== Complex I-B16.6 (APZ42_019226), Daphnia magna ==

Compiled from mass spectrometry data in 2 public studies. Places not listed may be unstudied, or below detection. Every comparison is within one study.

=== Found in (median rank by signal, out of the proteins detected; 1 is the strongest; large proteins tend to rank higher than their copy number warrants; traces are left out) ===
gut — no. 1000 of 5000 (1 study)
whole body — no. 1300 of 4400 (1 study)
whole organism — no. 1400 of 2300 (1 study)